Proteins of white leg prawn (Litopenaeus vannamei) muscle (1 to 254 of 509)

Deshelled muscle from raw white leg prawns, one of the most widely farmed and eaten shrimp, was extracted in SDS buffer and analysed by label-free shotgun proteomics. The work was motivated by shellfish allergy, and major prawn allergens include tropomyosin, arginine kinase, myosin light chain, sarcoplasmic calcium-binding protein, troponin C and hemocyanin.

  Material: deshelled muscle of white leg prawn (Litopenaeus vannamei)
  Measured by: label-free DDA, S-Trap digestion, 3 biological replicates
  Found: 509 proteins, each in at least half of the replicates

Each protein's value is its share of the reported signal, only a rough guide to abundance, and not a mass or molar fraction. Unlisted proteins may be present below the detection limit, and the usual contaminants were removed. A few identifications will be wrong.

Actin T2 (C7M84_015887): 22%; Arginine kinase (AK): 6%; Myosin light chain (D4P8F7): 5.6%; Myosin heavy chain type 2 (MYH2): 5%; Actin T2 (C7M84_015895): 4.8%; Sarcoplasmic calcium-binding protein, alpha chain (C7A639): 4.7%; Myosin light chain 2 (C7M84_004824): 4.6%; Tropomyosin Pen a 1.0102 (Q3Y8M6): 3.7%; Myosin heavy chain type 1 (MYH1): 3.6%; Myosin regulatory light chain 2 (C7M84_013542): 2.3%; Myosin heavy chain type b (MYHb): 2.2%; Actin 2 (C7M84_012602): 2.1%; Glyceraldehyde-3-phosphate dehydrogenase (C7M84_002269): 2%.
Actin T2 (C7M84_015899): 1.9%; Actin 2 (C7M84_006496): 1.7%; Myosin heavy chain type 1 (C7M84_019932): 1.6%; Enolase (O96656): 1.2%; Paramyosin (C7M84_013697): 1.1%; Myosin heavy chain type a (MYHa): 1%; Fructose-bisphosphate aldolase (ALD): 0.86%; Actin 1 (C7M84_009278): 0.84%; Troponin I (C7M84_001187): 0.78%; Hemocyanin subunit L2 (C7M84_018733): 0.72%; Hemocyanin (C7M84_023278): 0.71%; Putative troponin T, skeletal muscle isoform X3 (C7M84_015491): 0.64%; Hemocyanin subunit L1 (A0A059TEW9): 0.63%.
Glyceraldehyde-3-phosphate dehydrogenase (A0A6G7BMU1): 0.62%; Myosin heavy chain type 1 (C7M84_008946): 0.6%; Paramyosin (C7M84_006921): 0.57%; Pyruvate kinase (C7M84_022212): 0.53%; Calcium-transporting ATPase (U5HSJ7): 0.47%; Sarcoplasmic calcium-binding protein, beta chain (C7M84_008818): 0.45%; Hemocyanin V4 (C7M84_018731): 0.42%; Paramyosin (C7M84_013701): 0.37%; Myosin heavy chain type 1 (C7M84_023195): 0.3%; Sarcoplasmic calcium-binding protein variant a (C7M84_010628): 0.3%; Alpha-actinin, sarcomeric (C7M84_009022): 0.29%; Troponin C (C7M84_022098): 0.28%; ATP synthase subunit beta (A0A423U5W2): 0.27%.
Hemocyanin subunit L1 (A0A059TGC6): 0.27%; Actin 1 (C7M84_012591): 0.27%; L-lactate dehydrogenase (L-LDH): 0.27%; Triosephosphate isomerase (TIM): 0.24%; Ubiquitin-ribosomal protein eL40 fusion protein (C7M84_022415): 0.24%; Putative alpha-actinin, sarcomeric isoform X2 (C7M84_004825): 0.22%; Alpha-1,4 glucan phosphorylase (C7M84_023887): 0.2%; Muscle LIM protein Mlp84B (C7M84_005723): 0.18%; SHSP domain-containing protein (C7M84_023547): 0.16%; Phosphoglycerate mutase (C7M84_013057): 0.16%; Troponin C (C7M84_015523): 0.16%; Actin 1 (C7M84_003046): 0.12%; Muscle LIM protein Mlp84B (C7M84_005724): 0.12%.
Elongation factor 1-alpha (EF1A): 0.12%; Phosphoglycerate kinase (A0A5P9NZE5): 0.12%; Uncharacterized protein (C7M84_005860): 0.12%; Projectin (C7M84_009914): 0.12%; Adenylate kinase (C7M84_014348): 0.12%; Projectin (C7M84_009913): 0.11%; Putative PDZ and LIM domain protein Zasp (C7M84_024958): 0.11%; Calcium-transporting ATPase (C7M84_005059): 0.11%; Paramyosin (C7M84_019934): 0.1%, detected in 2 of 3; Calphotin (C7M84_023934): 0.1%; Paramyosin (C7M84_013119): 0.097%; Troponin I (K7WDK6): 0.096%; Calx-beta domain-containing protein (C7M84_009545): 0.087%.
DJ-1 protein (DJ-1): 0.085%; Histone H4 (P83865): 0.084%; LIM domain-binding protein 3 (C7M84_024960): 0.074%; Beta-1,3-glucan binding protein (C7M84_011250): 0.073%; Paramyosin (C7M84_013699): 0.07%; phosphoglucomutase (alpha-D-glucose-1,6-bisphosphate-dependent) (C7M84_007701): 0.07%; Actin 1 (C7M84_012590): 0.069%; Elongation factor 2 (C7M84_017234): 0.068%; Farnesoic acid O-methyltransferase (A0PGI9): 0.067%; Reticulon-like protein (C7M84_004847): 0.067%; 14-3-3 protein zeta (C7M84_000361): 0.066%; Arginine kinase Lit v 2.0101 (C7M84_01): 0.065%, detected in 2 of 3; Uncharacterized protein (C7M84_014703): 0.064%.
I-connectin (C7M84_016128): 0.063%; Peptidyl-prolyl cis-trans isomerase (C7M84_014842): 0.062%; Zinc finger protein (C7M84_024613): 0.059%; I-connectin (C7M84_016129): 0.055%; Projectin (C7M84_009915): 0.054%; Elongation factor 2 (B1N8Y0): 0.054%; 6-phosphofructokinase (C7M84_011589): 0.052%; Glucose-6-phosphate isomerase (C7M84_016420): 0.051%; ADP/ATP translocase (LVANT2): 0.048%; Histone H2A (C7M84_012813): 0.047%; Uncharacterized protein (C7M84_008331): 0.047%; Muscle M-line assembly protein unc-89 (C7M84_015341): 0.047%; Beta-1,3-glucan-binding protein (C7M84_009026): 0.045%.
Uncharacterized protein (C7M84_009023): 0.045%; Na(+)/K(+)-exchanging ATPase (C7M84_013239): 0.045%; Titin (C7M84_006328): 0.045%; 6-phosphofructokinase (C7M84_011588): 0.044%; Troponin C (C7M84_022099): 0.044%, detected in 2 of 3; Vitellogenin domain-containing protein (C7M84_009025): 0.043%; Fast-type skeletal muscle actin 3 (A0A2H4V3E3): 0.043%; Putative Ca2+ sensor (C7M84_016142): 0.043%; Beta-1,3-glucan-binding protein (P81182): 0.042%; Muscle M-line assembly protein unc-89 (C7M84_024696): 0.041%; Actin T2 (C7M84_015900): 0.041%; Actin T2 (C7M84_015894): 0.041%; Aquaporin (C7M84_018384): 0.04%.
Glycerol-3-phosphate dehydrogenase (C7M84_016427): 0.04%; Histone H2B (C7M84_012833): 0.039%; Cofilin/actin-depolymerizing factor (C7M84_014722): 0.039%; Myosin light chain (C7M84_006026): 0.039%; Putative ryanodine receptor 44F isoform X4 (C7M84_012532): 0.037%; Malate dehydrogenase (C7M84_009706): 0.036%; Projectin (C7M84_009909): 0.035%; Paramyosin (C7M84_013121): 0.035%, detected in 2 of 3; Sex-regulated protein janus-A (C7M84_017359): 0.033%; Heat shock protein 83 (C7M84_005288): 0.032%; Isocitrate dehydrogenase (C7M84_023456): 0.032%; Nucleoside diphosphate kinase (C7M84_007801): 0.031%; Uncharacterized protein (C7M84_012253): 0.031%.
Putative trimeric intracellular cation channel type A (C7M84_015734): 0.031%; Putative Neuroglian (C7M84_014794): 0.031%; Heat shock protein (Hsp21): 0.03%; Putative F-box/LRR-repeat protein 7 isoform X3 (C7M84_004218): 0.029%; Cytoplasmic-type actin 3 (inx): 0.029%; glutathione transferase (C7M84_014596): 0.029%; Hemocyanin subunit L3 (C7M84_018735): 0.029%; Gelsolin (C7M84_011321): 0.029%; ATP synthase subunit alpha (C7M84_005129): 0.028%; Ryanodine receptor (C7M84_012535): 0.028%; Hemolymph clottable protein (C7M84_016268): 0.028%; Titin (C7M84_012313): 0.027%; Uncharacterized protein (C7M84_017485): 0.027%.
Intracellular fatty acid binding protein (C7M84_012927): 0.027%; Eukaryotic translation initiation factor 5A (A4ZHQ9): 0.027%; Ryanodine receptor (C7M84_012531): 0.025%; Uncharacterized protein (C7M84_006900): 0.025%; Neuroblast differentiation-associated protein AHNAK (C7M84_008334): 0.025%; Transforming growth factor-beta-induced protein ig-h3 (C7M84_004580): 0.025%; Sodium potassium-transporting ATPase subunit beta (C7M84_008757): 0.025%; FAS1 domain-containing protein (C7M84_004579): 0.024%; Malate dehydrogenase, cytoplasmic (C7M84_020297): 0.024%; Voltage-dependent anion-selective channel (C7M84_004204): 0.023%; Ankyrin-2-like (C7M84_009642): 0.023%; Large ribosomal subunit protein uL13 (C7M84_011533): 0.023%; Putative filamin-A isoform X4 (C7M84_021889): 0.023%, detected in 2 of 3.
Tubulin alpha chain (C7M84_021457): 0.023%; Receptor expression-enhancing protein (C7M84_004899): 0.023%; Trehalose-6-phosphate synthase (C7M84_006133): 0.023%; Translationally-controlled tumor protein homolog (A0A3R7SKF0): 0.022%; Profilin (C7M84_010512): 0.022%; Heat shock protein 70 (C7M84_012995): 0.022%; Plasmolipin isoform 2 (PLPPm2): 0.021%; Putative histidine triad nucleotide-binding protein 2, mitochondrial-like (C7M84_008696): 0.021%; Uncharacterized protein (C7M84_008666): 0.021%; Glycogen debranching enzyme (C7M84_008329): 0.02%; Annexin (C7M84_020853): 0.019%; VWFD domain-containing protein (C7M84_009024): 0.019%; Failed axon connections (C7M84_024465): 0.019%.
I-connectin (C7M84_024769): 0.019%; Peptidyl-prolyl cis-trans isomerase (A0A173GPI6): 0.019%, detected in 2 of 3; Putative malate dehydrogenase, cytoplasmic isoform X2 (C7M84_016800): 0.019%; Fructose-1,6-bisphosphatase isozyme 2 (C7M84_021395): 0.018%; Pre-mRNA-splicing factor 38 (C7M84_000660): 0.017%; Putative tropomodulin isoform X2 (C7M84_003146): 0.017%; Elongation factor 1-gamma (C7M84_022687): 0.017%; Adenylyl cyclase-associated protein (C7M84_004819): 0.017%; Thioredoxin domain-containing protein (C7M84_020692): 0.017%; ribonuclease H (C7M84_015015): 0.017%; Paramyosin (C7M84_023198): 0.016%; Collagen alpha-1(V) chain (C7M84_020993): 0.016%; Glycogen debranching enzyme (C7M84_008336): 0.016%.
Aspartate aminotransferase (C7M84_023507): 0.016%; MYND-type domain-containing protein (C7M84_007107): 0.015%; Putative calcium-activated chloride channel regulator 2 (C7M84_022264): 0.015%; Paramyosin (C7M84_013696): 0.015%; Ryanodine receptor (C7M84_012534): 0.015%; Uncharacterized protein (C7M84_000895): 0.015%; Adenosylhomocysteinase (C7M84_018350): 0.014%; Citrate synthase (C7M84_012693): 0.014%; 40S ribosomal protein S3 (C7M84_019115): 0.014%; Tubulin beta chain (C7M84_013384): 0.014%; Putative neural cell adhesion molecule 1 (C7M84_004179): 0.014%; Small ribosomal subunit protein RACK1 (RACK1): 0.014%; Ribosomal protein L11 (C7M84_007357): 0.014%.
Tubulin beta chain (tub): 0.013%; Methenyltetrahydrofolate synthase domain-containing protein (C7M84_023786): 0.013%; Uncharacterized protein (C7M84_007328): 0.013%; ATP-dependent (S)-NAD(P)H-hydrate dehydratase (C7M84_006681): 0.013%; Large ribosomal subunit protein eL30 (A0A6G7BMT1): 0.013%; Hemocyanin (A0A088MK65): 0.012%; Small ribosomal subunit protein uS2 (C7M84_007014): 0.012%; superoxide dismutase (MnSOD2): 0.012%; Large ribosomal subunit protein eL27 (C7M84_024997): 0.012%; Small ribosomal subunit protein uS9 (C7M84_022712): 0.012%; Large ribosomal subunit protein uL18 (C7M84_023450): 0.012%; Paramyosin (C7M84_008948): 0.012%; Beta-1,3-glucan-binding protein (C7M84_011247): 0.011%.
Sodium/calcium exchanger (C7M84_004058): 0.011%; Four and a half LIM domains protein 2 (C7M84_008844): 0.011%; Large ribosomal subunit protein eL24 (C7M84_000623): 0.011%; S10e ribosomal protein (C7M84_000356): 0.011%; ATP synthase subunit b (C7M84_008626): 0.011%; UTP--glucose-1-phosphate uridylyltransferase (C7M84_008895): 0.011%; Beta-1,3-glucan-binding protein (C7M84_011251): 0.011%; Heat shock protein 83 (hsp90): 0.01%; Projectin (C7M84_009911): 0.01%; Glutamate gated chloride channel (C7M84_021173): 0.01%; Putative myosin heavy chain, non-muscle-like (C7M84_023302): 0.0099%; Eukaryotic initiation factor 4A (C7M84_010513): 0.0098%; S-phase kinase-associated protein 1 (C7M84_010148): 0.0098%.
Large ribosomal subunit protein uL4 C-terminal domain-containing protein (C7M84_023806): 0.0097%; Uncharacterized protein (C7M84_003126): 0.0097%; Small ribosomal subunit protein eS1 (RPS3a): 0.0096%; Putative calcium/calmodulin-dependent protein kinase type II alpha chain isoform X10 (C7M84_021470): 0.0095%; Oligomycin sensitivity conferral protein (C7M84_001091): 0.0094%; Heat shock protein 21 (C7M84_001387): 0.0092%; Large ribosomal subunit protein uL16 (A0A3R7QCC2): 0.0092%; 40S ribosomal protein S4 (C7M84_008122): 0.0092%; T-complex protein 1 subunit epsilon (C7M84_020923): 0.0091%; Paramyosin (C7M84_008709): 0.009%, detected in 2 of 3; ATP synthase subunit d, mitochondrial (C7M84_018922): 0.009%; isocitrate dehydrogenase (NADP(+)) (C7M84_010014): 0.0089%; Hemocyanin (C7M84_016210): 0.0089%.
Uncharacterized protein (C7M84_017486): 0.0088%; Phosphate carrier protein, mitochondrial (C7M84_008017): 0.0086%; Putative poly(U)-specific endoribonuclease-like (C7M84_015390): 0.0086%; 60S acidic ribosomal protein P0 (C7M84_022653): 0.0085%; Putative hemicentin-1 isoform X2 (C7M84_007256): 0.0085%; Skeletal muscle actin 6 (C7M84_009276): 0.0085%; Elongation factor 1-beta (C7M84_016369): 0.0084%; 40S ribosomal protein S8 (C7M84_021832): 0.0083%; Laminin subunit alpha (C7M84_002668): 0.0082%; Delta-class glutathione S-transferase (GST): 0.0081%; T-complex protein 1 subunit eta (C7M84_008761): 0.0081%; 1,4-alpha-glucan branching enzyme (C7M84_001798): 0.0081%; Lactoylglutathione lyase (C7M84_005519): 0.008%.
Small ribosomal subunit protein uS5 (C7M84_001546): 0.008%; 40S ribosomal protein S21 (C7M84_008615): 0.0079%; VAMP-associated protein (C7M84_004512): 0.0078%; Ribosomal protein L3 (C7M84_022333): 0.0078%; T-complex protein 1 subunit alpha (C7M84_025548): 0.0077%; Tubulin alpha chain (C7M84_011240): 0.0077%; Tubulin beta-2 chain (C7M84_020723): 0.0076%; Large ribosomal subunit protein eL31 (C7M84_008652): 0.0075%; Ribosomal protein S24 (C7M84_020799): 0.0074%; vesicle-fusing ATPase (C7M84_002897): 0.0074%; Calmodulin A (CaM): 0.0074%; Hcy-binding domain-containing protein (C7M84_014431): 0.0072%; Coronin (C7M84_011876): 0.0072%.
Hemocyanin subunit L (B0L611): 0.0071%; Phosphorylase b kinase regulatory subunit (C7M84_008936): 0.007%; 40S ribosomal protein S24 (C7M84_017295): 0.007%; Putative sarcalumenin (C7M84_013306): 0.007%; Putative ryanodine receptor 44F isoform X1 (C7M84_012533): 0.007%; 1-Cys peroxiredoxin (C7M84_018764): 0.0069%; Putative serine proteinase inhibitor (C7M84_022165): 0.0068%.

Actin, myosin chains, tropomyosin, paramyosin and troponins make up most of the top of the list, alongside arginine kinase and glycolytic enzymes such as glyceraldehyde-3-phosphate dehydrogenase, enolase and aldolase that fuel fast muscle contraction. Several hemocyanin subunits are present, reflecting hemolymph within the tissue rather than muscle fibres themselves.